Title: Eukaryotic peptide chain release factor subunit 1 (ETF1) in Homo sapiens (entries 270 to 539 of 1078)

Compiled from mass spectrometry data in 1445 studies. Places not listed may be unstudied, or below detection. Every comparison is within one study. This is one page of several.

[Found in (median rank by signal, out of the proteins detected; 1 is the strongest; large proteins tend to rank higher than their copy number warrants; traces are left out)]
* aortic endothelial cells  #810 of 6100 (2 studies, 660 to 950)
* endothelial cells  #680 of 4300 (1 study)
* PC-3 cells  #790 of 5800 (10 studies, middle half 670 to 860)
* Huh7 cells  #880 of 7200 (11 studies, middle half 720 to 1100)
* HaCaT cells (Homo sapiens with Human alphaherpesvirus 1)  #790 of 5800 (1 study)
* SD-1 cells  #790 of 5700 (1 study)
* Caco-2 cells  #700 of 4500 (7 studies, 400 to 1400)
* trophectoderm stem cells  #580 of 3000 (1 study)
* low-density neutrophils  #600 of 3200 (1 study)
* HFF-1 cells (Homo sapiens with Human betaherpesvirus 5)  #750 of 5100 (1 study)
* fibroblasts (Homo sapiens with Murine respirovirus)  #900 of 7300 (1 study)
* 143B cells  #710 of 4500 (1 study)
* diffuse intrinsic pontine glioma cells  #540 of 2600 (1 study)
* CCRF-CEM cells  #640 of 3600 (1 study)
* aortic smooth muscle cells  #770 of 5300 (1 study)
* liver metastasis  #890 of 7000 (1 study)
* NCI-H1650 cells  #620 of 3300 (1 study)
* MRC-5 cells (Homo sapiens with Simian adenovirus Y25 with Severe acute respiratory syndrome coronavirus 2)  #820 of 5900 (1 study)
* UT-7 cells  #820 of 5900 (1 study)
* tumor-associated macrophages  #730 of 4700 (2 studies, 710 to 750)
* Calu-3 cells  #930 of 7400 (2 studies, 430 to 1400)
* C-28/I2 cells  #660 of 3800 (1 study)
* Ewing sarcoma xenograft tumors (Homo sapiens with Mus musculus)  #800 of 5600 (1 study)
* hepatic stellate cells  #860 of 6400 (1 study)
* KM12L4a cells  #810 of 5600 (1 study)
* acute myeloid leukemia cells  #710 of 4300 (1 study)
* SK-N-BE(2)-C cells  #740 of 4700 (1 study)
* mesangial cells  #900 of 6800 (1 study)
* OE33 cells  #730 of 4600 (2 studies, 620 to 850)
* luminal progenitor cells  #830 of 5800 (1 study)
* AsPC-1 cells  #690 of 4000 (3 studies, 570 to 700)
* U937 cells  #800 of 5400 (6 studies, 380 to 1700)
* lung adenocarcinoma cells  #820 of 5600 (3 studies, 740 to 1400)
* iPSC-derived astrocytes  #900 of 6800 (4 studies, 460 to 1400)
* testis  #680 of 3900 (2 studies, 630 to 730)
* Burkitt lymphoma tumor  #760 of 4900 (1 study)
* ACHN cells  #640 of 3400 (1 study)
* imBMEP-A cells  #650 of 3500 (1 study)
* NCI-H660 cells  #1100 of 9500 (1 study)
* germinal vesicle oocytes  #850 of 6000 (1 study)
* cholangiocytes  #950 of 7500 (1 study)
* HFF-1 cells  #760 of 4700 (4 studies, 380 to 1000)
* gingival fibroblasts (Homo sapiens with Human alphaherpesvirus 1)  #800 of 5200 (1 study)
* enteroids  #880 of 6300 (1 study)
* THP-1 macrophages  #770 of 4800 (9 studies, middle half 550 to 960)
* colorectal cancer organoids  #760 of 4600 (4 studies, 340 to 1100)
* HGEK-16 gingival keratinocytes (Homo sapiens with Aggregatibacter aphrophilus with Aggregatibacter actinomycetemcomitans)  #640 of 3300 (1 study)
* AGS cells  #810 of 5300 (3 studies, 600 to 1200)
* oral squamous cell carcinoma  #750 of 4600 (1 study)
* HPAF-II cells  #690 of 3800 (2 studies, 650 to 730)
* K029A cells  #910 of 6600 (1 study)
* SW480 and SW620 cells  #680 of 3700 (1 study)
* KYSE-270 cells  #1000 of 8300 (1 study)
* mesenchymal stem cells  #780 of 4800 (4 studies, 450 to 910)
* A549 cells (Homo sapiens with Human adenovirus C serotype 5)  #850 of 5600 (1 study)
* embryoid bodies  #960 of 7200 (1 study)
* CD34+ hematopoietic stem/progenitor cells  #950 of 7000 (1 study)
* HGEK-16 gingival keratinocytes (Homo sapiens with Aggregatibacter actinomycetemcomitans)  #660 of 3300 (1 study)
* neuroepithelial stem cells  #650 of 3200 (1 study)
* NUGC-4 cells  #550 of 2300 (1 study)
* NLF cells  #680 of 3600 (1 study)
* Expi293F cells  #670 of 3400 (1 study)
* MOLT-16 cells  #660 of 3400 (1 study)
* jejunal enteroids  #940 of 6700 (1 study)
* SUIT-2.028 cells  #480 of 1700 (1 study)
* NCI-H292 cells  #520 of 2000 (1 study)
* A-498 cells  #840 of 5300 (2 studies, 640 to 1000)
* PLB-985 cells  #890 of 5900 (1 study)
* dermal lymphatic endothelial cells  #790 of 4600 (1 study)
* astrocytes  #730 of 4000 (3 studies, 560 to 1500)
* breast tumor  #700 of 3700 (8 studies, middle half 660 to 830)
* GSC456 glioblastoma stem cells  #970 of 7000 (1 study)
* HCC1937 cells  #740 of 4100 (1 study)
* HL-60 cells  #790 of 4600 (6 studies, 360 to 1900)
* glioblastoma cells  #820 of 5000 (6 studies, 410 to 1300)
* PL45 cells  #580 of 2500 (1 study)
* P12-ICHIKAWA cells  #670 of 3300 (1 study)
* Caki-2 cells  #670 of 3300 (1 study)
* HEL92.1.7 cells  #890 of 5800 (1 study)
* SKM-1 cells  #900 of 6000 (1 study)
* D283 Med cells  #1100 of 9600 (1 study)
* BT12 cells  #570 of 2400 (1 study)
* SF188 cells  #620 of 2800 (1 study)
* 451Lu cells  #740 of 4000 (1 study)
* endometrial organoids  #380 of 1100 (1 study)
* H1792 cells  #630 of 2900 (1 study)
* cancer-associated fibroblasts  #960 of 6700 (2 studies, 920 to 1000)
* exocrine pancreas  #890 of 5800 (2 studies, 720 to 1100)
* pericytes  #950 of 6500 (1 study)
* medulloblastoma  #1000 of 7700 (2 studies, 680 to 1400)
* colon goblet cells  #970 of 6800 (1 study)
* MDA-MB-231 cells  #760 of 4200 (39 studies, middle half 550 to 920)
* MRC-5 cells  #700 of 3500 (3 studies, 460 to 840)
* intestinal epithelial cell monolayers  #870 of 5500 (1 study)
* mature monocyte-derived dendritic cells  #730 of 3800 (1 study)
* SUIT-2 cells  #570 of 2300 (2 studies, 560 to 570)
* HCCLM3 cells  #900 of 5800 (1 study)
* T cells  #740 of 3900 (6 studies, 420 to 940)
* PEER cells  #690 of 3400 (1 study)
* monocyte-derived macrophages  #840 of 5000 (8 studies, middle half 750 to 1400)
* NUGC cells  #560 of 2200 (1 study)
* iPSC-derived astrocytes (Homo sapiens with JC polyomavirus)  #1000 of 7600 (1 study)
* meibomian gland carcinoma cells  #730 of 3800 (1 study)
* HGEK-16 gingival keratinocytes  #660 of 3100 (1 study)
* HepAD38 cells  #790 of 4400 (1 study)
* fibroblasts (Homo sapiens with Human betaherpesvirus 5)  #990 of 6900 (1 study)
* H226 cells  #670 of 3100 (1 study)
* trophoblast stem cells  #870 of 5200 (2 studies, 610 to 1100)
* rectal cancer  #760 of 4000 (1 study)
* SW48 cells  #700 of 3400 (1 study)
* SNU-423 cells  #980 of 6600 (1 study)
* RCC4 cells  #960 of 6300 (1 study)
* bone marrow stromal cells  #640 of 2800 (2 studies, 420 to 860)
* Caco-2 cells (Homo sapiens with Severe acute respiratory syndrome coronavirus 2)  #860 of 5100 (4 studies, 630 to 1500)
* EOL-1 cells  #920 of 5900 (1 study)
* OCI-AML5 cells  #930 of 5900 (1 study)
* SQ20B cells  #690 of 3200 (1 study)
* ovarian tumor  #1000 of 7300 (3 studies, 900 to 1100)
* ECRF24 cells  #700 of 3300 (1 study)
* olfactory neuroepithelial cells  #660 of 2900 (1 study)
* osteoblasts  #1000 of 7100 (1 study)
* VCaP cells  #970 of 6300 (2 studies, 950 to 990)
* mobilized peripheral blood CD34+ cells  #1100 of 8300 (1 study)
* T-ALL cells  #850 of 4800 (2 studies, 660 to 1000)
* HaCaT cells  #770 of 3900 (7 studies, 620 to 1200)
* SNU-387 cells  #970 of 6300 (2 studies, 970 to 980)
* JJN-3 cells  #1100 of 8400 (1 study)
* OCI cells  #660 of 2900 (1 study)
* H292 cells  #500 of 1700 (1 study)
* blood platelets  #630 of 2600 (4 studies, 540 to 1600)
* retinal pigment epithelium  #1000 of 7100 (1 study)
* intestinal organoid monolayers (Homo sapiens with microbial community)  #980 of 6300 (1 study)
* monocyte-derived mature dendritic cells  #770 of 3900 (1 study)
* HPDE cells  #620 of 2500 (1 study)
* HGEK-16 gingival keratinocytes (Homo sapiens with Aggregatibacter aphrophilus)  #710 of 3300 (1 study)
* synovial fibroblasts  #700 of 3200 (2 studies, 180 to 1200)
* A549-ACE2 cells  #930 of 5700 (3 studies, 650 to 1100)
* SUP-T1 cells  #640 of 2700 (2 studies, 560 to 730)
* microglia  #1100 of 7200 (1 study)
* monocyte-derived mature dendritic cells (Homo sapiens with Human alphaherpesvirus 2)  #780 of 3900 (1 study)
* BJ fibroblasts  #620 of 2500 (1 study)
* Hs 766T cells  #610 of 2400 (2 studies, 570 to 660)
* tear fluid  #650 of 2700 (6 studies, 450 to 1000)
* bone marrow mesenchymal stem cells  #790 of 4000 (3 studies, 760 to 1100)
* HMC3 cells  #1100 of 8100 (2 studies, 990 to 1300)
* iPSC-derived midbrain dopaminergic neurons  #1000 of 6800 (2 studies, 1000 to 1100)
* hematopoietic stem cells  #740 of 3500 (1 study)
* synovial membrane  #1000 of 7000 (1 study)
* dermal fibroblasts  #920 of 5300 (10 studies, middle half 630 to 1100)
* skin tumor  #1000 of 6500 (1 study)
* MUTZ-3 cells  #820 of 4200 (1 study)
* iPSC-derived macrophages  #850 of 4500 (4 studies, 430 to 3300)
* 2-cell embryo  #990 of 6100 (1 study)
* MKL-1 cells (Homo sapiens with Merkel cell polyomavirus)  #800 of 3900 (1 study)
* HPB-ALL cells  #730 of 3200 (1 study)
* JSQ-3 cells  #730 of 3300 (1 study)
* mature monocyte-derived dendritic cells (Homo sapiens with human herpesvirus 2)  #790 of 3800 (1 study)
* skin organoid epidermis  #1100 of 7100 (1 study)
* H460 cells  #890 of 4800 (2 studies, 480 to 1300)
* coronary artery endothelial cells  #810 of 3900 (4 studies, 270 to 1100)
* NCI-H838 cells  #730 of 3100 (1 study)
* osteosarcoma cells  #1100 of 7100 (1 study)
* SW1710 cells  #650 of 2500 (1 study)
* SK-BR-3 cells  #970 of 5600 (3 studies, 240 to 1500)
* cerebral organoids  #990 of 5700 (8 studies, middle half 880 to 1000)
* WM-266-4 cells  #650 of 2500 (1 study)
* OCI-AML2 cells  #950 of 5200 (2 studies, 700 to 1200)
* reticulocytes  #450 of 1200 (1 study)
* SK-N-SH cells (Homo sapiens with Japanese encephalitis virus)  #740 of 3200 (1 study)
* AML blasts  #1000 of 5800 (2 studies, 490 to 1500)
* triple-negative breast cancer cells  #630 of 2300 (1 study)
* NBL-S cells  #820 of 3900 (1 study)
* pancreatic duct-like organoids  #950 of 5200 (2 studies, 930 to 960)
* ChiPS4 cells  #820 of 3900 (1 study)
* RPMI-8226 cells  #920 of 4900 (3 studies, 560 to 960)
* skin fibroblasts  #850 of 4100 (9 studies, middle half 730 to 850)
* SK-N-SH cells (Homo sapiens with West Nile virus)  #750 of 3200 (1 study)
* PL-21 cells  #1000 of 5700 (1 study)
* colon cancer cells  #1000 of 6100 (1 study)
* 22Rv1 cells  #950 of 5100 (9 studies, middle half 830 to 1300)
* KMS-34 cells  #910 of 4700 (1 study)
* A549 cells (Homo sapiens with Severe acute respiratory syndrome coronavirus 2)  #850 of 4100 (4 studies, 360 to 1100)
* HEL cells  #1000 of 5500 (1 study)
* leukemic stem/progenitor cells  #1200 of 7800 (1 study)
* gastric cancer cell lines  #1200 of 7500 (1 study)
* SU.86.86 cells  #1200 of 7900 (1 study)
* WaGa cells (Homo sapiens with Merkel cell polyomavirus)  #870 of 4200 (1 study)
* UPMD2 cells  #760 of 3200 (1 study)
* BT-549 cells  #1000 of 5900 (4 studies, 500 to 1200)
* UPMM3 cells  #770 of 3200 (1 study)
* HSB-2 cells  #780 of 3300 (1 study)
* platelets  #790 of 3300 (6 studies, 590 to 1100)
* U1 cells (Homo sapiens with Human immunodeficiency virus 1)  #1100 of 6400 (1 study)
* Caki-1 cells  #640 of 2200 (3 studies, 530 to 720)
* metastatic pancreatic ductal adenocarcinoma tumor  #1200 of 7000 (1 study)
* foreskin fibroblasts  #760 of 3000 (3 studies, 730 to 890)
* KARPAS-45 cells  #800 of 3400 (1 study)
* Huh7 cells (Homo sapiens with Severe acute respiratory syndrome coronavirus 2)  #1100 of 5900 (2 studies, 900 to 1200)
* activated CD4+ T cells  #810 of 3400 (1 study)
* HK-2 cells (Homo sapiens with Severe acute respiratory syndrome coronavirus 2)  #920 of 4300 (1 study)
* SCC61 cells  #800 of 3300 (1 study)
* giant cell tumor of bone cells  #1200 of 7000 (1 study)
* pericytes (Homo sapiens with Human immunodeficiency virus 1 with Severe acute respiratory syndrome coronavirus 2)  #1100 of 6500 (1 study)
* HMEC-1 cells  #810 of 3300 (1 study)
* skin-derived mast cells  #900 of 4100 (1 study)
* HEK293T cells (Homo sapiens with Severe acute respiratory syndrome coronavirus 2)  #1000 of 5200 (1 study)
* MOLT-4 cells  #1100 of 5600 (2 studies, 750 to 1400)
* iPSC-derived podocytes  #830 of 3400 (1 study)
* epidermis  #680 of 2300 (3 studies, 620 to 820)
* HD-MB03 cells  #940 of 4300 (2 studies, 850 to 1000)
* RD cells  #1300 of 7700 (2 studies, 560 to 2000)
* VM-Cub-1 cells  #700 of 2400 (1 study)
* ventricular zone  #730 of 2600 (1 study)
* VL-17A cells  #1100 of 6100 (1 study)
* OE19 cells  #820 of 3200 (1 study)
* mature monocyte-derived dendritic cells (Homo sapiens with human herpesvirus 1)  #880 of 3800 (1 study)
* LOUCY cells  #870 of 3600 (1 study)
* ERα-CALUX cells  #990 of 4700 (1 study)
* ovarian carcinoma  #960 of 4400 (1 study)
* DKFZ-BT40 cells  #1100 of 5600 (1 study)
* stem cell-derived cardiomyocyte aggregates  #910 of 4000 (1 study)
* MOLM-13 cells  #1000 of 4800 (4 studies, 620 to 1300)
* blastocyst  #1100 of 5800 (1 study)
* 786-O cells  #640 of 1900 (2 studies, 500 to 770)
* A549-ACE2 cells (Homo sapiens with Severe acute respiratory syndrome-related coronavirus)  #1100 of 5700 (1 study)
* H9 embryonic stem cells  #980 of 4600 (1 study)
* RPTEC/TERT1 cells  #840 of 3300 (2 studies, 740 to 940)
* OVCAR-3 cells  #1300 of 7300 (3 studies, 720 to 1600)
* appendix  #660 of 2000 (1 study)
* HPAC cells  #720 of 2400 (3 studies, 460 to 770)
* ABC-1 cells  #850 of 3300 (1 study)
* cortical plate  #750 of 2600 (1 study)
* cortical neurons  #690 of 2200 (1 study)
* MD55A3 cells  #1300 of 7700 (1 study)
* OCI-Ly1 cells  #1300 of 7900 (1 study)
* iPSC-derived cortical neurons  #1100 of 5500 (2 studies, 1000 to 1200)
* bone marrow mesenchymal progenitor cells  #880 of 3500 (1 study)
* ML-2 cells  #1100 of 5800 (1 study)
* neural progenitor cells  #690 of 2200 (5 studies, 500 to 1200)
* melanoma  #1300 of 7300 (3 studies, 300 to 1300)
* RS4;11 cells  #1100 of 5800 (1 study)
* tumor interstitial fluid  #710 of 2200 (1 study)
* hTERT-BJ-5ta fibroblasts  #730 of 2300 (1 study)
* HCC38 cells  #470 of 960 (1 study)
* low-grade serous ovarian carcinoma cell lines  #1100 of 5500 (1 study)
* iPSC-derived retinal pigment epithelium  #1300 of 7600 (1 study)
* iris  #800 of 2800 (1 study)
* Ishikawa cells  #1100 of 5400 (2 studies, 810 to 1400)
* SK-N-SH cells  #870 of 3300 (1 study)
* thymus  #840 of 3100 (1 study)
* nasal mucosa  #960 of 4000 (1 study)
* naive pluripotent stem cells  #1000 of 4300 (1 study)
* granulosa cells  #970 of 4000 (4 studies, 650 to 1200)
* cardiac fibroblasts  #870 of 3200 (2 studies, 820 to 910)
* cervical squamous cell carcinoma cells  #1200 of 6300 (1 study)
* bronchial epithelial cells  #1000 of 4600 (2 studies, 720 to 1400)
* ME-1 cells  #1200 of 5800 (1 study)
* CD8+ CAR-T cells  #1200 of 6400 (1 study)
* iPSC-derived myoblasts  #1200 of 5700 (1 study)
* CD4+ CAR-T cells  #1100 of 5100 (1 study)
* pericytes (Homo sapiens with Severe acute respiratory syndrome coronavirus 2)  #1300 of 6500 (1 study)
* breast  #1200 of 5900 (3 studies, 750 to 1200)
* adipose-derived stem cells  #870 of 3100 (1 study)
* Capan-2 cells  #770 of 2400 (3 studies, 670 to 770)
* prostate tumor xenograft  #610 of 1500 (1 study)
* KGN cells  #1000 of 4100 (3 studies, 470 to 1800)
* CFPAC-1 cells  #740 of 2200 (2 studies, 660 to 810)
* Hep3B2.1-7 cells  #1300 of 6600 (1 study)
* subcutaneous adipose tissue  #1100 of 4800 (2 studies, 800 to 1400)
* MDA-MB-436 cells  #640 of 1600 (1 study)